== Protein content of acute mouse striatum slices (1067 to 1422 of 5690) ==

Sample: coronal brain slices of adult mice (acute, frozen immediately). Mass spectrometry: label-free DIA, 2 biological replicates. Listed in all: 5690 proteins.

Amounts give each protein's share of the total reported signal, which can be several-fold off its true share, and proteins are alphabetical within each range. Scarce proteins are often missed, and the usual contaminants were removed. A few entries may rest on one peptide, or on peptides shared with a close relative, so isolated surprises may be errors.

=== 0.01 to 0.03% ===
symbol,protein id
Aars1,Q8BGQ7
Abhd12,Q99LR1
Abhd6,Q8R2Y0
Ablim2,Q6KC51
Acadl,P51174
Acadm,P45952
Acot9,Q9R0X4
Acsl6,Q91WC3
Acyp1,P56376
Acyp2,P56375
Adss2,P46664
Afg3l2,Q8JZQ2
Agap2,Q3UHD9
Agap3,Q8VHH5
Aifm1,Q9Z0X1
Ak2,Q9WTP6
Ak3,Q9WTP7
Ak4,Q9WUR9
Alb,P07724
Aldh1b1,Q9CZS1
Aldh1l1,Q8R0Y6
Aldh4a1,Q8CHT0
Aldh9a1,Q9JLJ2
Ampd2,Q9DBT5
Anxa7,Q07076
Aoc3,O70423
Ap1g1,P22892
Ap2s1,P62743
Ap3d1,O54774
Ap3m2,Q8R2R9
App,P12023
Arfgap1,Q9EPJ9
Arhgef2,Q60875
Arl3,Q9WUL7
Armc1,Q9D7A8
Atad1,Q9D5T0
Atad3a,Q925I1
Atic,Q9CWJ9
Atox1,O08997
Atp6ap1,Q9R1Q9
Bcat1,P24288
Cacna2d1,O08532
Capns1,O88456
Carhsp1,Q9CR86
Cask,O70589
Caskin1,Q6P9K8
Ccsap,Q8QZT2
Cdh13,Q9WTR5
Cdh2,P15116
Cdip1,Q9DB75
Celf2,Q9Z0H4
Cenpv,Q9CXS4
Chmp4b,Q9D8B3
Clasp2,Q8BRT1
Clic4,Q9QYB1
Clpp,O88696
Clu,Q06890
Cops2,P61202
Cops5,O35864
Cops6,O88545
Cops8,Q8VBV7
Coro2b,Q8BH44
Cryab,P23927
Cryz,P47199
Cse1l,Q9ERK4
Cstb,Q62426
Ctnnd2,O35927
Cttnbp2,B9EJA2
Cyb5r1,Q9DB73
Cyp46a1,Q9WVK8
Dars1,Q922B2
Ddb1,Q3U1J4
Ddx1,Q91VR5
Ddx3x,Q62167
Decr1,Q9CQ62
Dhx9,O70133
Diras2,Q5PR73
Dlg3,P70175
Dnaja1,P63037
Dnajb2,Q9QYI5
Dnpep,Q9Z2W0
Dtd1,Q9DD18
Dusp3,Q9D7X3
Dync1i2,O88487
Dync1li2,Q6PDL0
Eif3j1,Q3UGC7
Elp4,Q9ER73
Endod1,Q8C522
Epdr1,Q99M71
Erc1,Q811U3
Erc2,Q6PH08
Erlin2,Q8BFZ9
Ewsr1,Q61545
Ezr,P31977
Fabp7,P51880
Faim2,Q8K097
Fam136a,Q9CR98
Fech,P22315
Fgf12,P61329
Fis1,Q9CQ92
Fkbp8,O35465
Flot1,O08917
Ftl1,P29391
G6pdx,Q00612
Gabarapl2,P60521
Gabra1,P62812
Gars1,Q9CZD3
Gcsh,Q91WK5
Gdpd1,Q9CRY7
Ggt7,Q99JP7
Glrx3,Q9CQM9
Gmps,Q3THK7
Gna11,P21278
Gng5,Q80SZ7
Gnl1,P36916
Gpr37l1,Q99JG2
Gprin3,Q8BWS5
Grm5,Q3UVX5
Grpel1,Q99LP6
Gspt1,Q8R050
Gsr,P47791
Gucy1b1,O54865
H1-2,P15864
Hadha,Q8BMS1
Hagh,Q99KB8
Hars1,Q61035
Hdgf,P51859
Hdhd2,Q3UGR5
Hexb,P20060
Hgs,Q99LI8
Hibch,Q8QZS1
Hint2,Q9D0S9
Hmgcl,P38060
Hmox2,O70252
Hnrnpa0,Q9CX86
Hnrnpul2,Q00PI9
Hspa2,P17156
Hyou1,Q9JKR6
Idh1,O88844
Inf2,Q0GNC1
Ipo5,Q8BKC5
Isyna1,Q9JHU9
Kcna1,P16388
Kctd16,Q5DTY9
Khdrbs1,Q60749
Kiaa0513,Q8R0A7
Kif21a,Q9QXL2
Kif5c,P28738
Lcp1,Q61233
Lingo1,Q9D1T0
Lmna,P48678
Lmnb1,P14733
Lmnb2,P21619
Lonp1,Q8CGK3
Lrpprc,Q6PB66
Lrrc7,Q80TE7
Lta4h,P24527
Lxn,P70202
Lypla2,Q9WTL7
M6pr,P24668
Macf1,Q9QXZ0
Map2k4,P47809
Map6d1,Q14BB9
Mapre1,Q61166
Mat2a,Q3THS6
Mat2b,Q99LB6
Me2,Q99KE1
Mecp2,Q9Z2D6
Mff,Q6PCP5
Mien1,Q9CQ86
Mink1,Q9JM52
Mlf2,Q99KX1
Mob4,Q6PEB6
Mobp,Q9D2P8
Mpc2,Q9D023
Mpi,Q924M7
Mt2,P02798
Mtcl3,Q6NZL0
Mthfd1,Q922D8
Mvp,Q9EQK5
Myadm,O35682
Naca,P70670
Nars1,Q8BP47
Ncam2,O35136
Ndrg3,Q9QYF9
Ndrg4,Q8BTG7
Nebl,Q9DC07
Necab2,Q91ZP9
Nfs1,Q9Z1J3
Nfu1,Q9QZ23
Nif3l1,Q9EQ80
Nnt,Q61941
Nptxr,Q99J85
Nras,P08556
Nrxn1,P0DI97
Nudc,O35685
Nudt10/Nudt11,P0C027
Oat,P29758
Opalin,Q7M750
Pdap1,Q3UHX2
Pdcd4,Q61823
Pdcd5,P56812
Pdcd6ip,Q9WU78
Pdia6,Q922R8
Penk,P22005
Pfdn2,O70591
Phpt1,Q9DAK9
Pip4k2a,O70172
Pip5k1c,O70161
Plpbp,Q9Z2Y8
Plxna4,Q80UG2
Pnpo,Q91XF0
Por,P37039
Ppa2,Q91VM9
Ppib,P24369
Ppm1a,P49443
Ppm1h,Q3UYC0
Ppp1r1a,Q9ERT9
Ppp2r5c,Q60996
Ppp5c,Q60676
Praf2,Q9JIG8
Prkar1a,Q9DBC7
Prkca,P20444
Prkce,P16054
Prps1,Q9D7G0
Prrt1,O35449
Prxl2a,Q9CYH2
Psip1,Q99JF8
Psmb3,Q9R1P1
Psmb4,P99026
Psmb5,O55234
Psmb7,P70195
Psmc1,P62192
Psmc2,P46471
Psmc3,O88685
Psmc5,P62196
Psmd11,Q8BG32
Psmd13,Q9WVJ2
Psmd14,O35593
Psmd3,P14685
Psmd4,O35226
Psmd6,Q99JI4
Ptprd,Q64487
Ptprn2,P80560
Purb,O35295
Qtrt1,Q9JMA2
Rab11fip5,Q8R361
Rab18,P35293
Rab21,P35282
Rab35,Q6PHN9
Rack1,P68040
Rad23a,P54726
Rap1a,P62835
Rasal1,Q9Z268
Rasgrp2,Q9QUG9
Rbbp9,O88851
Rgs6,Q9Z2H2
Rgs7,O54829
Rhot1,Q8BG51
Rnh1,Q91VI7
Rnmt,Q9D0L8
Rnpep,Q8VCT3
Rock1,P70335
Rock2,P70336
Rpl13,P47963
Rpl15,Q9CZM2
Rpl23,P62830
Rpl24,Q8BP67
Rpl28,P41105
Rpl30,P62889
Rpl31,P62900
Rpl32,P62911
Rpl35a,O55142
Rpl38,Q9JJI8
Rpl5,P47962
Rpl7,P14148
Rpl9,P51410
Rpn1,Q91YQ5
Rps11,P62281
Rps17,P63276
Rps20,P60867
Rps26,P62855
Rps27l,Q6ZWY3
S100a13,P97352
S100b,P50114
Scp2,P32020
Sdhc,Q9CZB0
Sdhd,Q9CXV1
Septin9,Q80UG5
Serbp1,Q9CY58
Serpinb6,Q60854
Setd7,Q8VHL1
Sgtb,Q8VD33
Sh3bgrl,Q9JJU8
Sh3bgrl2,Q8BG73
Sh3gl3,Q62421
Sh3glb1,Q9JK48
Slc18a2,Q8BRU6
Slc38a3,Q9DCP2
Slc6a17,Q8BJI1
Slc8a1,P70414
Smap2,Q7TN29
Smpd3,Q9JJY3
Snrnp70,Q62376
Snrpa,Q62189
Snx12,O70493
Snx3,O70492
Spata2l,Q8BNN1
Specc1,Q5SXY1
Srsf4,Q8VE97
Ssb,P32067
Stk32c,Q8QZV4
Stk39,Q9Z1W9
Strap,Q9Z1Z2
Stx7,O70439
Stxbp3,Q60770
Sub1,P11031
Sugt1,Q9CX34
Sv2c,Q69ZS6
Svip,Q3UZP4
Synpr,Q8BGN8
Syt7,Q9R0N7
Tbcb,Q9D1E6
Thop1,Q8C1A5
Timm44,O35857
Tln2,Q71LX4
Tlnrd1,Q9ERE8
Tmem256,Q5F285
Tmx2,Q9D710
Tomm40,Q9QYA2
Tomm6,Q9CQN3
Tpd52,Q62393
Tpm2,P58774
Tpp2,Q64514
Tprg1l,Q9DBS2
Trappc3,O55013
Trim2,Q9ESN6
Trim28,Q62318
Tspan7,Q62283
Tsr2,Q8C8T8
Tst,P52196
Tuba8,Q9JJZ2
Txn2,P97493
Txndc17,Q9CQM5
Txnrd1,Q9JMH6
Ube2i,P63280
Ube2k,P61087
Ubxn6,Q99PL6
Ufc1,Q9CR09
Ugp2,Q91ZJ5
Vma12,Q5SYH2
Wars1,P32921
Wasl,Q91YD9
Yes1,Q04736
Ykt6,Q9CQW1
Zc2hc1a,Q8BJH1